HMGCL, Hydroxymethylglutaryl-CoA lyase, mitochondrial, Arabidopsis thaliana

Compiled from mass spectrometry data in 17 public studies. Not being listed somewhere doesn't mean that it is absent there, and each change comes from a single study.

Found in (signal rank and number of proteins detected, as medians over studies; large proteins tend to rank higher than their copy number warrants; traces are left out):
seed | #2200 of 7800 (1 study)
root | #2300 of 7800 (2 studies, 2100 to 2500)
leaf | #2400 of 4000 (2 studies, 1900 to 2900)
seedling | #3400 of 5700 (6 studies, 2500 to 4100)
cell suspension culture | #3300 of 4800 (1 study)
whole plant | #3700 of 5600 (2 studies, 3100 to 4300)

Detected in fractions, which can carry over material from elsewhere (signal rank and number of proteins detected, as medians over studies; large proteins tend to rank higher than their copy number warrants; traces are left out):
seed, polysomes | #1700 of 6400 (1 study)
seed, monosomes | #1800 of 6300 (1 study)

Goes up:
24 h white light vs 0 h (etiolated), in whole seedlings of Arabidopsis thaliana Col-0 grown 3 days in the dark: 1.6-fold (n=3)
lon1-1 mutant vs wild type Col-0, in 8-day-old dark-grown seedlings of Arabidopsis thaliana: 1.8-fold (n=3)
light-grown vs dark-grown, in Arabidopsis thaliana cell suspension cultures: 2.6-fold (n=4)
nitrogen starvation vs control with nitrogen, in Arabidopsis thaliana Col-0 plants: 2.2-fold (n=4)
nitrogen starvation vs control with nitrogen, in atg5 knockout, in Arabidopsis thaliana plants: 2.8-fold (n=4)
nitrogen starvation vs control with nitrogen, in atg7 knockout, in Arabidopsis thaliana plants: 2.2-fold (n=4)

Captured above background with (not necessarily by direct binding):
mtIF3-HA pull-down vs wild-type control pull-down, in anti-HA pull-downs from mitochondria purified from Arabidopsis thaliana: 5.1-fold (n=2)
MTF BirA mitochondrial pull-down vs wild-type control pull-down, in streptavidin pull-downs of mitochondria from Arabidopsis thaliana root cell cultures: 3.2-fold (n=3)
mRACE pull-down of MTF-labelled mitochondria vs wild-type negative control, root cultures, in mRACE affinity purifications from Arabidopsis thaliana root cultures: 3.1-fold (n=3)